CE 18:0

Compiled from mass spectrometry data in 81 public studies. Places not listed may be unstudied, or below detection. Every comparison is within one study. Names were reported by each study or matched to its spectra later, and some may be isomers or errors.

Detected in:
* blood plasma (Homo sapiens)	18 studies
* liver (Mus musculus)	9 studies
* blood plasma (Mus musculus)	8 studies
* blood serum (Homo sapiens)	5 studies
* feces (Homo sapiens)	5 studies
* kidney (Mus musculus)	3 studies
* breast cancer cell lines (Homo sapiens)	2 studies
* kidney cancer cell lines (Homo sapiens)	2 studies
* liver cancer cell lines (Homo sapiens)	2 studies
* prostate cancer cell lines (Homo sapiens)	2 studies
* stomach cancer cell lines (Homo sapiens)	2 studies
* thyroid cancer cells (Homo sapiens)	2 studies
* urinary tract cancer cells (Homo sapiens)	2 studies
* ear skin (Mus musculus)	2 studies
* feces (Mus musculus)	2 studies
* sciatic nerve (Mus musculus)	2 studies
* cecal contents (Mus musculus)	2 studies
* blood plasma (Rattus norvegicus)	2 studies
* feces (microbial community with Homo sapiens)	2 studies
* blood serum (Bos taurus)	1 study
* blood plasma (Canis lupus familiaris)	1 study
* autonomic ganglia cancer cell lines (Homo sapiens)	1 study
* biliary tract cancer cell lines (Homo sapiens)	1 study
* bone cancer cell lines (Homo sapiens)	1 study
* central nervous system cancer cell lines (Homo sapiens)	1 study
* endometrium cancer cell lines (Homo sapiens)	1 study
* haematopoietic and lymphoid cancer cell lines (Homo sapiens)	1 study
* large intestine cancer cell lines (Homo sapiens)	1 study
* lung cancer cell lines (Homo sapiens)	1 study
* esophagus cancer cell lines (Homo sapiens)	1 study
* ovary cancer cell lines (Homo sapiens)	1 study
* pancreas cancer cell lines (Homo sapiens)	1 study
* pleura cancer cell lines (Homo sapiens)	1 study
* salivary gland cancer cell lines (Homo sapiens)	1 study
* skin cancer cell lines (Homo sapiens)	1 study
* soft tissue cancer cell lines (Homo sapiens)	1 study
* upper aerodigestive tract cancer cell lines (Homo sapiens)	1 study
* Huh7 cells (Homo sapiens)	1 study
* Huh-7 Lok cells (Homo sapiens)	1 study
* skeletal muscle (Homo sapiens)	1 study
* muscle (Homo sapiens)	1 study
* CML cell lines (Homo sapiens)	1 study
* Ewing sarcoma cell lines (Homo sapiens)	1 study
* T-cell lymphoma cell lines (Homo sapiens)	1 study
* bile duct cancer cell lines (Homo sapiens)	1 study
* chondrosarcoma cell lines (Homo sapiens)	1 study
* colorectal cancer cell lines (Homo sapiens)	1 study
* endometrial cancer cell lines (Homo sapiens)	1 study
* esophageal cancer cell lines (Homo sapiens)	1 study
* giant cell tumor cells (Homo sapiens)	1 study
* glioma cells (Homo sapiens)	1 study
* other leukemia cell lines (Homo sapiens)	1 study
* NSCLC cell lines (Homo sapiens)	1 study
* small cell lung cancer cells (Homo sapiens)	1 study
* Hodgkin lymphoma cell lines (Homo sapiens)	1 study
* medulloblastoma cell lines (Homo sapiens)	1 study
* melanoma cell lines (Homo sapiens)	1 study
* mesothelioma cell lines (Homo sapiens)	1 study
* multiple myeloma cells (Homo sapiens)	1 study
* neuroblastoma cell lines (Homo sapiens)	1 study
* osteosarcoma cell lines (Homo sapiens)	1 study
* ovarian cancer cell lines (Homo sapiens)	1 study
* pancreatic cancer cell lines (Homo sapiens)	1 study
* soft tissue sarcoma cells (Homo sapiens)	1 study
* upper aerodigestive cancer cells (Homo sapiens)	1 study
* prostate (Homo sapiens)	1 study
* BE(2) cells (Homo sapiens)	1 study
* CHLA-122 cells (Homo sapiens)	1 study
* CHLA-15 cells (Homo sapiens)	1 study
* adipose stem cells (Homo sapiens)	1 study
* HEK293T cells (Homo sapiens)	1 study
* superior parietal grey matter (Homo sapiens)	1 study
* thyroid (Homo sapiens)	1 study
* umbilical cord blood plasma (Homo sapiens)	1 study
* aortic valve (Homo sapiens)	1 study
* MCF-7 cells (Homo sapiens)	1 study
* T-47D cells (Homo sapiens)	1 study
* A549 cells (Homo sapiens)	1 study
* MIA PaCa-2 cells (Homo sapiens)	1 study
* Hep3B cells (Homo sapiens)	1 study
* HT-1080 cells (Homo sapiens)	1 study
* adrenal gland (Mus musculus)	1 study
* brain (Mus musculus)	1 study
* brown adipose tissue (Mus musculus)	1 study
* small intestine (Mus musculus)	1 study
* testis (Mus musculus)	1 study
* retina (Mus musculus)	1 study
* dorsal root ganglion (Mus musculus)	1 study
* heart (Mus musculus)	1 study
* cecum (Mus musculus)	1 study
* cecum (Mus musculus with Bacteroides thetaiotaomicron)	1 study
* bone marrow-derived macrophages (Mus musculus)	1 study
* liver tumor (Mus musculus)	1 study
* entorhinal cortex (Mus musculus)	1 study
* primary visual cortex (Mus musculus)	1 study
* blood serum (Mus musculus)	1 study
* heart ventricle (Mus musculus)	1 study
* mPDAC1 cells (Mus musculus)	1 study
* pancreatic cancer cells (Mus musculus)	1 study
* cerebral cortex (Mus musculus)	1 study
* CD4+ T cells (Mus musculus)	1 study
* portal vein plasma (Mus musculus)	1 study
* white adipose tissue (Myotis lucifugus)	1 study
* distal colon (Rattus norvegicus)	1 study
* colon (Rattus norvegicus)	1 study
* intestinal neoplasm (Rattus norvegicus)	1 study
* blood serum (Rattus norvegicus)	1 study

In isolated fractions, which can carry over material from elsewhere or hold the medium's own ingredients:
* corpus luteum, lipid droplets (Bos taurus)	1 study
* SH-SY5Y cells, endolysosomes (Homo sapiens)	1 study
* kidney cortex, mitochondria (Rattus norvegicus)	1 study

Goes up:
* NRF2 Neh4,5 mutant vs luciferase construct, both with doxycycline, in human A549 lung cancer cells with doxycycline-inducible NRF2 shRNA and rescue construct: 1.5-fold (n=4)
* fibrotic vs mildly diseased section, in tricuspid aortic valve tissue from female patients with fibro-calcific aortic valve disease: 8.6-fold (n=6)
* calcific vs mildly diseased section, in tricuspid aortic valve tissue from female patients with fibro-calcific aortic valve disease: 8.8-fold (n=6)
* calcific vs mildly diseased section, in tricuspid aortic valve tissue from male patients with fibro-calcific aortic valve disease: 2.9-fold (n=8)
* calcific vs mildly diseased section, in bicuspid aortic valve tissue from female patients with fibro-calcific aortic valve disease: 9.5-fold (n=4)
* calcific vs mildly diseased section, in bicuspid aortic valve tissue from male patients with fibro-calcific aortic valve disease: 6.8-fold (n=4)
* high-fat diet vs low-fat control diet, before meal, in blood plasma of rats fed a high-fat diet vs blood plasma of rats fed a low-fat control diet: 2.3-fold (n=10)
* myriocin vs no myriocin, both on trans-unsaturated high-fat diet, in blood plasma of Ldlr-/- mice fed a high-fat diet enriched in trans unsaturated fatty acids: 2.4-fold (n=10)
* TgLC vs TgL mice after tamoxifen, both fasted, in serum of adult mice: 3.8-fold (n=4)
* acetylated LDL preload vs untreated, in bone marrow-derived macrophages from male C57BL/6J mice: 350-fold (n=4)
* TLR3 ligand (48 h) vs untreated, in bone marrow-derived macrophages from male C57BL/6J mice: 35-fold (n=4)
* TLR4 ligand (48 h) vs untreated, in bone marrow-derived macrophages from male C57BL/6J mice: 35-fold (n=4)
* TLR3 ligand (48 h) vs no ligand, both preloaded with acetylated LDL, in bone marrow-derived macrophages from male C57BL/6J mice: 1.9-fold (n=4)
* TLR3 ligand (24 h) vs untreated, in bone marrow-derived macrophages differentiated in culture from C57BL/6J mice: 26-fold (n=4)
* TLR4 ligand (24 h) vs untreated, in bone marrow-derived macrophages differentiated in culture from C57BL/6J mice: 11-fold (n=4)
* TLR7 ligand (24 h) vs untreated, in bone marrow-derived macrophages differentiated in culture from C57BL/6J mice: 2.5-fold (n=4)
* TLR9 ligand (24 h) vs untreated, in bone marrow-derived macrophages differentiated in culture from C57BL/6J mice: 1.9-fold (n=4); this study has 3 more such comparisons
* TLR3 ligand (48 h) vs untreated, wild type, in bone marrow-derived macrophages from C57BL/6J mice: 26-fold (n=3)
* TLR4 ligand (48 h) vs untreated, wild type, in bone marrow-derived macrophages from C57BL/6J mice: 10-fold (n=4)
* TLR3 ligand (48 h) vs untreated, TRIF knockout, in bone marrow-derived macrophages from C57BL/6J mice: 2.9-fold (n=4)
* TLR3 ligand (48 h) vs untreated, in bone marrow-derived macrophages from C57BL/6J mice: 54-fold (n=4)
* TLR4 ligand (48 h) vs untreated, in bone marrow-derived macrophages from C57BL/6J mice: 11-fold (n=4)
* TLR7 ligand (48 h) vs untreated, in bone marrow-derived macrophages from C57BL/6J mice: 7.3-fold (n=4)
* TLR9 ligand (48 h) vs untreated, in bone marrow-derived macrophages from C57BL/6J mice: 2.2-fold (n=4)
* TLR4 ligand (48 h) vs untreated, in MyD88 knockout, in bone marrow-derived macrophages from C57BL/6J mice: 3.4-fold (n=4)
* interferon-gamma vs untreated, in bone marrow-derived macrophages from C57BL/6J mice, wild-type: 4-fold (n=4)
* TLR3 ligand vs untreated, in bone marrow-derived macrophages from C57BL/6J mice, wild-type: 29-fold (n=4)
* TLR4 ligand vs untreated, in bone marrow-derived macrophages from C57BL/6J mice, wild-type: 8.5-fold (n=4)
* TLR4 ligand plus interferon-gamma vs untreated, in bone marrow-derived macrophages from C57BL/6J mice, wild-type: 27-fold (n=4)
* TLR4 ligand plus interferon-gamma vs untreated, in IFNAR knockout cells, in bone marrow-derived macrophages from C57BL/6J mice, IFNAR knockout: 3.2-fold (n=4)
* high-fat diet (placebo water) vs chow diet, in cecal contents of 129S1/SvImJ mice: 6.8-fold (n=4)
* high-fat diet (placebo water) vs chow diet, in cecal contents of 129S6/SvEvTac mice: 4.7-fold (n=4)
* hepatocyte-specific Fitm2 knockout vs floxed control, in liver of chow-fed mice: 4.1-fold (n=5)
* high-fat diet vs control diet after lactation, control diet from mother and during lactation, in liver of adult male C57BL/6JRcc mice: 2.5-fold (n=3)
* maternal high-fat diet vs maternal control diet, offspring on control diet, in liver of adult male C57BL/6 mice: 3.6-fold (n=5)
* high-fat diet for mother and offspring vs control diet for both, in liver of adult male C57BL/6 mice: 3.9-fold (n=4)
* giredestrant plus palbociclib (7 days) vs DMSO, in human MCF-7 breast cancer cells: 3-fold (n=4)
* high cholesterol/high fat diet vs normal diet, both wild type, in thioglycollate-elicited peritoneal macrophages of male mice: 8.5-fold (n=9)
* high cholesterol/high fat diet vs normal diet, both Ldlr knockout, in thioglycollate-elicited peritoneal macrophages of male mice: 3.1-fold (n=9)
* Ldlr knockout vs wild type, both on normal diet, in thioglycollate-elicited peritoneal macrophages of male mice: 4.2-fold (n=9)
* Ldlr knockout vs wild type, both on high cholesterol/high fat diet, in thioglycollate-elicited peritoneal macrophages of male mice: 1.7-fold (n=9)
* prostate cancer vs adjacent benign tissue, in prostate tissue from prostate cancer patients: 2.4-fold (n=48)
* FTD with GRN mutation vs controls, in postmortem superior frontal white matter of human brain: 12-fold (n=6)
* palbociclib (200 nM, 7 days) vs DMSO, in human T-47D breast cancer cells: 2.7-fold (n=4)
* giredestrant plus palbociclib (7 days) vs DMSO, in human T-47D breast cancer cells: 3.5-fold (n=4)

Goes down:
* doxycycline vs no doxycycline, luciferase construct, in human A549 lung cancer cells with doxycycline-inducible NRF2 shRNA and rescue construct: 1.9-fold (n=4)
* after meal vs before meal, high-fat diet, in blood plasma of rats fed a high-fat diet: 4.8-fold (n=10)
* TLR2 ligand (48 h) vs untreated, in bone marrow-derived macrophages from male C57BL/6J mice: 1.6-fold (n=4)
* TLR4 ligand vs untreated, in IFNAR knockout cells, in bone marrow-derived macrophages from C57BL/6J mice, IFNAR knockout: 4.4-fold (n=4)
* Fads2 knockout vs wild type, in brown adipose tissue of 8-10 week old male C57BL/6J mice: 2.8-fold (n=3)
* Th17 conditions vs no added cytokines, wild type, in in vitro differentiated CD4+ T cells from wild-type C57BL/6 mice: 2.4-fold (n=3)
* exclusive enteral nutrition diet vs omnivore diet, in stool of healthy adult volunteers: 3.1-fold (n=10)
* oleic acid (24 h) vs basal medium, in wild-type PNPLA3 cells, in human Hep3B cells expressing wild-type PNPLA3: 1.9-fold (n=12)
* Fads2 knockout vs wild type, in liver of 8-10 week old male C57BL/6J mice: 2.2-fold (n=3)
* macrophage Hif1a knockout vs wild type, maternal high-fat diet and control diet for offspring, in liver of adult male C57BL/6 mice: 2.5-fold (n=5)
* lipid-depleted vs lipid-replete serum, in RPMI, in KrasG12D; Trp53-null mouse pancreatic ductal adenocarcinoma cells (mPDAC1) cultured in RPMI-1640: 72-fold (n=3)
* giredestrant (1 nM, 7 days) vs DMSO, in human T-47D breast cancer cells: 1.7-fold (n=4)
* caPI3K transgene (homozygous) vs non-transgenic, females, in ventricles of approximately 20-week-old female FVB/N mice: 1.6-fold (n=12)